## Atos homolog protein B (ATOSB), Homo sapiens [Q7L5A3]

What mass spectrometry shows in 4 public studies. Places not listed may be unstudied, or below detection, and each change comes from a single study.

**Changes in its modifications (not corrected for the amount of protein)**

- S254 and/or S255 phosphorylation (Q7L5A3): cisplatin for 24 h vs untreated, V5-CT45 cells, in human OVCAR5 ovarian cancer cells: quantified only in CT45 cisplatin 24h (n=4)
- S254 and/or S255 phosphorylation (Q7L5A3): DYRK1A(WT)-SFB overexpression vs parental, in human RPE-1 retinal pigment epithelial cells: 2-fold higher (n=4)
- S254 and/or S255 phosphorylation (Q7L5A3): kinase-dead DYRK1A(K188R)-SFB vs wild-type DYRK1A-SFB overexpression, in human RPE-1 retinal pigment epithelial cells: 2.1-fold lower (n=4)
- S268 phosphorylation (Q7L5A3): 10% serum (10 min) vs untreated, in human cardiac myocytes (HCM) in culture: 2.2-fold higher (n=4)
- S337 phosphorylation (Q7L5A3): 10% serum (10 min) vs untreated, in human cardiac myocytes (HCM) in culture: 2.8-fold higher (n=4)
- S337 phosphorylation (Q7L5A3): orthochromatic stage vs polychromatophilic stage, in FACS-sorted erythroid cells from in vitro differentiation of human CD34+ hematopoietic stem and progenitor cells: 5.8-fold higher (n=4)